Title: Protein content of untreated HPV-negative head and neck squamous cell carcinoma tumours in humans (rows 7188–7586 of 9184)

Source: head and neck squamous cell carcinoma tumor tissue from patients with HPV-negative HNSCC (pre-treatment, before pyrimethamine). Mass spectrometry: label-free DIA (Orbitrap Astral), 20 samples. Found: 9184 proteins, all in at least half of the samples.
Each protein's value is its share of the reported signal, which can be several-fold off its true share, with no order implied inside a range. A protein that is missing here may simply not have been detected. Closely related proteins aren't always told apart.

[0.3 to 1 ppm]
• ABCC5 – ATP-binding cassette sub-family C member 5
• ACTR8 – Actin-related protein 8
• ADCK5 – Uncharacterized aarF domain-containing protein kinase 5
• ADGRL2 – Adhesion G protein-coupled receptor L2
• AFF2 – AF4/FMR2 family member 2
• AGAP3 – Arf-GAP with GTPase, ANK repeat and PH domain-containing protein 3
• AGPAT4 – 1-acyl-sn-glycerol-3-phosphate acyltransferase delta
• AIRIM – AFG2-interacting ribosome maturation factor
• AMDHD2 – N-acetylglucosamine-6-phosphate deacetylase
• AP4M1 – AP-4 complex subunit mu-1
• AP5M1 – AP-5 complex subunit mu-1
• AP5S1 – AP-5 complex subunit sigma-1
• APCDD1 – Protein APCDD1
• APOBEC2 – C->U-editing enzyme APOBEC-2
• APTX – Aprataxin
• ARAF – Serine/threonine-protein kinase A-Raf
• ARB2A – Cotranscriptional regulator ARB2A
• ARFRP1 – ADP-ribosylation factor-related protein 1
• ARHGAP8 – Rho GTPase-activating protein 8
• ARHGEF28 – Rho guanine nucleotide exchange factor 28
• ARID3A – AT-rich interactive domain-containing protein 3A
• ARIH2 – E3 ubiquitin-protein ligase ARIH2
• ARL4C – ADP-ribosylation factor-like protein 4C
• ARL5B – ADP-ribosylation factor-like protein 5B
• ARL6 – ADP-ribosylation factor-like protein 6
• ARL6IP6 – ADP-ribosylation factor-like protein 6-interacting protein 6
• ARMCX1 – Armadillo repeat-containing X-linked protein 1
• ARMCX2 – Armadillo repeat-containing X-linked protein 2
• ATAD2 – ATPase family AAA domain-containing protein 2
• ATG4B – Cysteine protease ATG4B
• ATP12A – Potassium-transporting ATPase alpha chain 2
• ATXN1L – Ataxin-1-like
• AXL – Tyrosine-protein kinase receptor UFO
• BCHE – Cholinesterase
• BCL2L12 – Bcl-2-like protein 12
• BCL7C – B-cell CLL/lymphoma 7 protein family member C
• BICRA – BRD4-interacting chromatin-remodeling complex-associated protein
• BMI1 – Polycomb complex protein BMI-1
• BSPRY – B box and SPRY domain-containing protein
• C11orf96 – Uncharacterized protein C11orf96
• C19orf12 – Protein C19orf12
• CA5B – Carbonic anhydrase 5B, mitochondrial
• CALHM5 – Calcium homeostasis modulator protein 5
• CAMKK1 – Calcium/calmodulin-dependent protein kinase kinase 1
• CASTOR1 – Cytosolic arginine sensor for mTORC1 subunit 1
• CBLC – E3 ubiquitin-protein ligase CBL-C
• CCDC102A – Coiled-coil domain-containing protein 102A
• CCDC97 – Coiled-coil domain-containing protein 97
• CCDC9B – Coiled-coil domain-containing protein 9B
• CCN2 – CCN family member 2
• CD37 – Leukocyte antigen CD37
• CD6 – T-cell differentiation antigen CD6
• CD68 – Macrosialin
• CDKN2B – Cyclin-dependent kinase 4 inhibitor B
• CDS1 – Phosphatidate cytidylyltransferase 1
• CENPV – Centromere protein V
• CEP128 – Centrosomal protein of 128 kDa
• CERS6 – Ceramide synthase 6
• CFAP298 – Cilia- and flagella-associated protein 298
• CHAF1B – Chromatin assembly factor 1 subunit B
• CHL1 – Neural cell adhesion molecule L1-like protein
• CIR1 – Corepressor interacting with RBPJ 1
• CIT – Citron Rho-interacting kinase
• CLEC2B – C-type lectin domain family 2 member B
• CLK3 – Dual specificity protein kinase CLK3
• CLTCL1 – Clathrin heavy chain 2
• CNK3/IPCEF1 – CNK3/IPCEF1 fusion protein
• CNTNAP1 – Contactin-associated protein 1
• COL10A1 – Collagen alpha-1(X) chain
• COL8A2 – Collagen alpha-2(VIII) chain
• COMMD5 – COMM domain-containing protein 5
• COQ8B – Atypical kinase COQ8B, mitochondrial
• CRCP – DNA-directed RNA polymerase III subunit RPC9
• CSGALNACT2 – Chondroitin sulfate N-acetylgalactosaminyltransferase 2
• CST1 – Cystatin-SN
• CTDNEP1 – CTD nuclear envelope phosphatase 1
• CUSTOS – Protein CUSTOS
• DCAF10 – DDB1- and CUL4-associated factor 10
• DCAF16 – DDB1- and CUL4-associated factor 16
• DCBLD1 – Discoidin, CUB and LCCL domain-containing protein 1
• DDHD1 – Phospholipase DDHD1
• DENND1C – DENN domain-containing protein 1C
• DENND2D – DENN domain-containing protein 2D
• DEPTOR – DEP domain-containing mTOR-interacting protein
• DHX35 – Probable ATP-dependent RNA helicase DHX35
• DHX40 – Probable ATP-dependent RNA helicase DHX40
• DIPK1A – Divergent protein kinase domain 1A
• DNASE1L1 – Deoxyribonuclease-1-like 1
• DPH5 – Diphthine methyl ester synthase
• DPP8 – Dipeptidyl peptidase 8
• DTWD2 – tRNA-uridine aminocarboxypropyltransferase 2
• DUS2 – tRNA-dihydrouridine(20) synthase [NAD(P)+]-like
• EAPP – E2F-associated phosphoprotein
• EEF1AKMT2 – EEF1A lysine methyltransferase 2
• EEIG1 – Early estrogen-induced gene 1 protein
• ELN – Elastin
• ELP5 – Elongator complex protein 5
• ELP6 – Elongator complex protein 6
• EMILIN3 – EMILIN-3
• ENTPD3 – Ectonucleoside triphosphate diphosphohydrolase 3
• ENTR1 – Endosome-associated-trafficking regulator 1
• ERBB3 – Receptor tyrosine-protein kinase erbB-3
• ERI1 – 3'-5' exoribonuclease 1
• EXOG – Nuclease EXOG, mitochondrial
• FAM185A – Protein FAM185A
• FAM193B – Protein FAM193B
• FAM3D – Protein FAM3D
• FAM83F – Protein FAM83F
• FBXO30 – F-box only protein 30
• FBXW11 – F-box/WD repeat-containing protein 11
• FLRT1 – Leucine-rich repeat transmembrane protein FLRT1
• FLRT2 – Leucine-rich repeat transmembrane protein FLRT2
• FMO1 – Flavin-containing monooxygenase 1
• FNBP1L – Formin-binding protein 1-like
• FOLH1 – Glutamate carboxypeptidase 2
• FOXRED1 – FAD-dependent oxidoreductase domain-containing protein 1
• FPGS – Folylpolyglutamate synthase, mitochondrial
• FPGT – Fucose-1-phosphate guanylyltransferase
• GAB1 – GRB2-associated-binding protein 1
• GALNT12 – Polypeptide N-acetylgalactosaminyltransferase 12
• GATC – Glutamyl-tRNA(Gln) amidotransferase subunit C, mitochondrial
• GCHFR – GTP cyclohydrolase 1 feedback regulatory protein
• GLT8D2 – Glycosyltransferase 8 domain-containing protein 2
• GP1BA – Platelet glycoprotein Ib alpha chain
• GP9 – Platelet glycoprotein IX
• GPAT4 – Glycerol-3-phosphate acyltransferase 4
• GPR108 – Protein GPR108
• GPRC5A – Retinoic acid-induced protein 3
• GPT – Alanine aminotransferase 1
• GRB7 – Growth factor receptor-bound protein 7
• GRIP1 – Glutamate receptor-interacting protein 1
• GRK6 – G protein-coupled receptor kinase 6
• GTPBP6 – Putative GTP-binding protein 6
• GZMK – Granzyme K
• HAUS7 – HAUS augmin-like complex subunit 7
• HBM – Hemoglobin subunit mu
• HCAR2 – Hydroxycarboxylic acid receptor 2
• HDAC10 – Polyamine deacetylase HDAC10
• HEATR6 – HEAT repeat-containing protein 6
• HECA – Headcase protein homolog
• HEG1 – Protein HEG homolog 1
• HERPUD2 – Homocysteine-responsive endoplasmic reticulum-resident ubiquitin-like domain member 2 protein
• HFE – Hereditary hemochromatosis protein
• HGFAC – Hepatocyte growth factor activator serine protease
• HLTF – Helicase-like transcription factor
• HSD17B2 – 17-beta-hydroxysteroid dehydrogenase type 2
• IFRD2 – Interferon-related developmental regulator 2
• IFT74 – Intraflagellar transport protein 74 homolog
• IGHV1-24 – Immunoglobulin heavy variable 1-24
• IGHV2-70 – Immunoglobulin heavy variable 2-70
• IGKV6-21 – Immunoglobulin kappa variable 6-21
• IGLV2-18 – Immunoglobulin lambda variable 2-18
• IL1R2 – Interleukin-1 receptor type 2
• ILRUN – Protein ILRUN
• IMP3 – U3 small nucleolar ribonucleoprotein protein IMP3
• ING4 – Inhibitor of growth protein 4
• INTS12 – Integrator complex subunit 12
• INTS15 – Integrator complex subunit 15
• IP6K1 – Inositol hexakisphosphate kinase 1
• IRAK1 – Interleukin-1 receptor-associated kinase 1
• IRAK3 – Interleukin-1 receptor-associated kinase 3
• IRF7 – Interferon regulatory factor 7
• ITGB7 – Integrin beta-7
• JCAD – Junctional cadherin 5-associated protein
• JSRP1 – Junctional sarcoplasmic reticulum protein 1
• KATNB1 – Katanin p80 WD40 repeat-containing subunit B1
• KCTD2 – BTB/POZ domain-containing protein KCTD2
• KDELR2 – ER lumen protein-retaining receptor 2
• KDM3A – Lysine-specific demethylase 3A
• KDM5A – Lysine-specific demethylase 5A
• KHDRBS3 – KH domain-containing, RNA-binding, signal transduction-associated protein 3
• KIAA0319L – Dyslexia-associated protein KIAA0319-like protein
• KIAA0513 – Uncharacterized protein KIAA0513
• KIAA1143 – Uncharacterized protein KIAA1143
• KLHDC3 – Kelch domain-containing protein 3
• KLHDC4 – Kelch domain-containing protein 4
• KLHDC7B – Kelch domain-containing protein 7B
• KNOP1 – Lysine-rich nucleolar protein 1
• KSR1 – Kinase suppressor of Ras 1
• LAMA1 – Laminin subunit alpha-1
• LAT2 – Linker for activation of T-cells family member 2
• LATS1 – Serine/threonine-protein kinase LATS1
• LCAT – Phosphatidylcholine-sterol acyltransferase
• LILRB1 – Leukocyte immunoglobulin-like receptor subfamily B member 1
• LIMS3/LIMS4 – LIM and senescent cell antigen-like-containing domain protein 3
• LONP2 – Lon protease homolog 2, peroxisomal
• LRP10 – Low-density lipoprotein receptor-related protein 10
• LST1 – Leukocyte-specific transcript 1 protein
• LTBR – Tumor necrosis factor receptor superfamily member 3
• LYRM4 – LYR motif-containing protein 4
• LYSMD1 – LysM and putative peptidoglycan-binding domain-containing protein 1
• LZTR1 – Leucine-zipper-like transcriptional regulator 1
• MAGEA10 – Melanoma-associated antigen 10
• MAP4K1 – Mitogen-activated protein kinase kinase kinase kinase 1
• MAST3 – Microtubule-associated serine/threonine-protein kinase 3
• MBL2 – Mannose-binding protein C
• MBLAC2 – Acyl-coenzyme A thioesterase MBLAC2
• MED10 – Mediator of RNA polymerase II transcription subunit 10
• MED17 – Mediator of RNA polymerase II transcription subunit 17
• MED23 – Mediator of RNA polymerase II transcription subunit 23
• MED7 – Mediator of RNA polymerase II transcription subunit 7
• MELTF – Melanotransferrin
• METTL15 – 12S rRNA N(4)-cytidine methyltransferase METTL15
• MFSD5 – Molybdate-anion transporter
• MINDY1 – Ubiquitin carboxyl-terminal hydrolase MINDY-1
• MLYCD – Malonyl-CoA decarboxylase, mitochondrial
• MMTAG2 – Multiple myeloma tumor-associated protein 2
• MR1 – Major histocompatibility complex class I-related protein 1
• MRGBP – MRG/MORF4L-binding protein
• MSLN – Mesothelin
• MTFR1 – Mitochondrial fission regulator 1
• MTHFS – 5-formyltetrahydrofolate cyclo-ligase
• MTX3 – Metaxin-3
• MUL1 – Mitochondrial ubiquitin ligase activator of NFKB 1
• MXRA8 – Matrix remodeling-associated protein 8
• NAGPA – N-acetylglucosamine-1-phosphodiester alpha-N-acetylglucosaminidase
• NARF – Nuclear prelamin A recognition factor
• NAT1 – Arylamine N-acetyltransferase 1
• NCAPD3 – Condensin-2 complex subunit D3
• NDST1 – Bifunctional heparan sulfate N-deacetylase/N-sulfotransferase 1
• NEU2 – Sialidase-2
• NFATC3 – Nuclear factor of activated T-cells, cytoplasmic 3
• NFRKB – Nuclear factor related to kappa-B-binding protein
• NFX1 – Transcriptional repressor NF-X1
• NME6 – Nucleoside diphosphate kinase 6
• NMNAT3 – Nicotinamide/nicotinic acid mononucleotide adenylyltransferase 3
• NMT2 – Glycylpeptide N-tetradecanoyltransferase 2
• NOPCHAP1 – NOP protein chaperone 1
• NSUN6 – tRNA (cytosine(72)-C(5))-methyltransferase NSUN6
• NUF2 – Kinetochore protein Nuf2
• ORC3 – Origin recognition complex subunit 3
• OTUB2 – Ubiquitin thioesterase OTUB2
• OXLD1 – Oxidoreductase-like domain-containing protein 1
• PANK3 – Pantothenate kinase 3
• PAPPA – Pappalysin-1
• PARG – Poly(ADP-ribose) glycohydrolase
• PARP2 – Poly [ADP-ribose] polymerase 2
• PAWR – PRKC apoptosis WT1 regulator protein
• PCDH1 – Protocadherin-1
• PDRG1 – p53 and DNA damage-regulated protein 1
• PEX6 – Peroxisomal ATPase PEX6
• PGGHG – Protein-glucosylgalactosylhydroxylysine glucosidase
• PHF10 – PHD finger protein 10
• PHF23 – PHD finger protein 23
• PHYHD1 – Phytanoyl-CoA dioxygenase domain-containing protein 1
• PIGQ – Phosphatidylinositol N-acetylglucosaminyltransferase subunit Q
• PIK3R2 – Phosphatidylinositol 3-kinase regulatory subunit beta
• PLA2G4D – Cytosolic phospholipase A2 delta
• PLA2G7 – Platelet-activating factor acetylhydrolase
• PLCH1 – 1-phosphatidylinositol 4,5-bisphosphate phosphodiesterase eta-1
• PLD4 – 5'-3' exonuclease PLD4
• PLEKHG5 – Pleckstrin homology domain-containing family G member 5
• PLXND1 – Plexin-D1
• PNKD – Probable thioesterase PNKD
• PPM1H – Protein phosphatase 1H
• PPP2R2D – Serine/threonine-protein phosphatase 2A 55 kDa regulatory subunit B delta isoform
• PPP2R5B – Serine/threonine-protein phosphatase 2A 56 kDa regulatory subunit beta isoform
• PPTC7 – Protein phosphatase PTC7 homolog
• PRB2 – Basic salivary proline-rich protein 2
• PRF1 – Perforin-1
• PRKD3 – Serine/threonine-protein kinase D3
• PROC – Vitamin K-dependent protein C
• PROZ – Vitamin K-dependent protein Z
• PRR12 – Proline-rich protein 12
• PSMG4 – Proteasome assembly chaperone 4
• PTDSS2 – Phosphatidylserine synthase 2
• PTGR3 – Prostaglandin reductase 3
• PTOV1 – Prostate tumor-overexpressed gene 1 protein
• PTPMT1 – Phosphatidylglycerophosphatase and protein-tyrosine phosphatase 1
• PVALB – Parvalbumin alpha
• QPCT – Glutaminyl-peptide cyclotransferase
• RABEPK – Rab9 effector protein with kelch motifs
• RAF1 – RAF proto-oncogene serine/threonine-protein kinase
• RAP1GAP2 – Rap1 GTPase-activating protein 2
• RASAL1 – RasGAP-activating-like protein 1
• RASGRP2 – RAS guanyl-releasing protein 2
• RASGRP4 – RAS guanyl-releasing protein 4
• RBL2 – Retinoblastoma-like protein 2
• RBM15B – Putative RNA-binding protein 15B
• RBM38 – RNA-binding protein 38
• RBM45 – RNA-binding protein 45
• RC3H2 – Roquin-2
• RCCD1 – RCC1 domain-containing protein 1
• RCE1 – CAAX prenyl protease 2
• RGCC – Regulator of cell cycle RGCC
• RIC1 – Guanine nucleotide exchange factor subunit RIC1
• RINT1 – RAD50-interacting protein 1
• RIT1 – GTP-binding protein Rit1
• RMND1 – Required for meiotic nuclear division protein 1 homolog
• RMND5A – E3 ubiquitin-protein transferase RMND5A
• RNF121 – E3 ubiquitin ligase RNF121
• RNF141 – RING finger protein 141
• RNF149 – E3 ubiquitin-protein ligase RNF149
• RPP38 – Ribonuclease P protein subunit p38
• RPS6KA5 – Ribosomal protein S6 kinase alpha-5
• RREB1 – Ras-responsive element-binding protein 1
• RTP4 – Receptor-transporting protein 4
• RWDD4 – RWD domain-containing protein 4
• SCYL3 – Protein-associating with the carboxyl-terminal domain of ezrin
• SELENOK – Selenoprotein K
• SELENOO – Protein adenylyltransferase SelO, mitochondrial
• SEPSECS – O-phosphoseryl-tRNA(Sec) selenium transferase
• SETMAR – Histone-lysine N-methyltransferase SETMAR
• SGCA – Alpha-sarcoglycan
• SH2D4A – SH2 domain-containing protein 4A
• SH3BP2 – SH3 domain-binding protein 2
• SH3TC1 – SH3 domain and tetratricopeptide repeat-containing protein 1
• SHBG – Sex hormone-binding globulin
• SHROOM3 – Protein Shroom3
• SIGLEC5 – Sialic acid-binding Ig-like lectin 5
• SIGLEC7 – Sialic acid-binding Ig-like lectin 7
• SLC16A7 – Monocarboxylate transporter 2
• SLC25A19 – Mitochondrial thiamine pyrophosphate carrier
• SLC26A2 – Sulfate transporter
• SLC2A10 – Solute carrier family 2, facilitated glucose transporter member 10
• SLC2A5 – Solute carrier family 2, facilitated glucose transporter member 5
• SLC35A3 – UDP-N-acetylglucosamine transporter
• SLC9A6 – Sodium/hydrogen exchanger 6
• SLU7 – Pre-mRNA-splicing factor SLU7
• SMARCAD1 – SWI/SNF-related matrix-associated actin-dependent regulator of chromatin subfamily A containing DEAD/H box 1
• SMYD2 – N-lysine methyltransferase SMYD2
• SORT1 – Sortilin
• SOX2 – Transcription factor SOX-2
• SPI1 – Transcription factor PU.1
• SPON2 – Spondin-2
• SPTLC3 – Serine palmitoyltransferase 3
• STAMBPL1 – AMSH-like protease
• STEEP1 – STING ER exit protein
• SURF2 – Surfeit locus protein 2
• SYNGR1 – Synaptogyrin-1
• TAF4 – Transcription initiation factor TFIID subunit 4
• TAF9B – Transcription initiation factor TFIID subunit 9B
• TAMM41 – Phosphatidate cytidylyltransferase, mitochondrial
• TANK – TRAF family member-associated NF-kappa-B activator
• TARBP2 – RISC-loading complex subunit TARBP2
• TARS3 – Threonine--tRNA ligase 2, cytoplasmic
• TBC1D1 – TBC1 domain family member 1
• TBPL1 – TATA box-binding protein-like 1
• TDP2 – Tyrosyl-DNA phosphodiesterase 2
• TENT5C – Terminal nucleotidyltransferase 5C
• TGFB3 – Transforming growth factor beta-3 proprotein
• TGS1 – Trimethylguanosine synthase
• THEM4 – Acyl-coenzyme A thioesterase THEM4
• THG1L – Probable tRNA(His) guanylyltransferase
• TM7SF2 – Delta(14)-sterol reductase TM7SF2
• TMEM102 – Transmembrane protein 102
• TMEM176B – Transmembrane protein 176B
• TMEM177 – Transmembrane protein 177
• TMEM35B – Transmembrane protein 35B
• TMEM39A – Transmembrane protein 39A
• TMEM68 – DGAT1/2-independent enzyme synthesizing storage lipids
• TMOD2 – Tropomodulin-2
• TMT1B – Thiol S-methyltransferase TMT1B
• TNFAIP3 – Tumor necrosis factor alpha-induced protein 3
• TNN – Tenascin-N
• TNS2 – Tensin-2
• TOPBP1 – DNA topoisomerase 2-binding protein 1
• TOX4 – TOX high mobility group box family member 4
• TP53 – Cellular tumor antigen p53
• TP53BP2 – Apoptosis-stimulating of p53 protein 2
• TRANK1 – TPR and ankyrin repeat-containing protein 1
• TRIM24 – Transcription intermediary factor 1-alpha
• TRMT13 – tRNA:m(4)X modification enzyme TRM13 homolog
• TTC22 – Tetratricopeptide repeat protein 22
• TUT1 – Speckle targeted PIP5K1A-regulated poly(A) polymerase
• TXLNB – Beta-taxilin
• TXNDC15 – Thioredoxin domain-containing protein 15
• UBN1 – Ubinuclein-1
• ULK1 – Serine/threonine-protein kinase ULK1
• USP19 – Ubiquitin carboxyl-terminal hydrolase 19
• USP33 – Ubiquitin carboxyl-terminal hydrolase 33
• UVSSA – UV-stimulated scaffold protein A
• VARS2 – Valine--tRNA ligase, mitochondrial
• VLDLR – Very low-density lipoprotein receptor
• VNN1 – Pantetheinase
• VSIG4 – V-set and immunoglobulin domain-containing protein 4
• VTI1A – Vesicle transport through interaction with t-SNAREs homolog 1A
• WDFY2 – WD repeat and FYVE domain-containing protein 2
• WDFY3 – WD repeat and FYVE domain-containing protein 3
• WDR41 – WD repeat-containing protein 41
• WFDC2 – WAP four-disulfide core domain protein 2
• WFDC5 – WAP four-disulfide core domain protein 5
• WWOX – WW domain-containing oxidoreductase
• WWTR1 – WW domain-containing transcription regulator protein 1
• YIF1B – Protein YIF1B
• ZBTB21 – Zinc finger and BTB domain-containing protein 21
• ZCCHC3 – Zinc finger CCHC domain-containing protein 3
• ZDHHC20 – Palmitoyltransferase ZDHHC20
• ZDHHC21 – Palmitoyltransferase ZDHHC21
• ZFAND3 – AN1-type zinc finger protein 3
• ZFP36 – mRNA decay activator protein ZFP36
• ZMIZ2 – Zinc finger MIZ domain-containing protein 2
• ZNF148 – Zinc finger protein 148
• ZNF276 – Zinc finger protein 276
• ZNF280D – Zinc finger protein 280D
• ZNF330 – Zinc finger protein 330
• ZNF346 – Zinc finger protein 346
• ZNF629 – Zinc finger protein 629
• ZNF800 – Zinc finger protein 800